C1orf109 Uncharacterized protein C1orf109, Homo sapiens

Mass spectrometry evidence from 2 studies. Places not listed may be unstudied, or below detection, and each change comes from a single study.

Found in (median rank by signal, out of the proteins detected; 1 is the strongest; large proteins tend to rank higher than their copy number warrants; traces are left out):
• HCT116 cells  #5500 of 8300 (1 study)

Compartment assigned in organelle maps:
• cytosol  NCI-H2009 cells

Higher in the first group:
• human HCT116 cells with auxin-inducible degron-tagged UPF1 | auxin-induced UPF1 depletion (24 h) vs DMSO | 1.7× (n=4)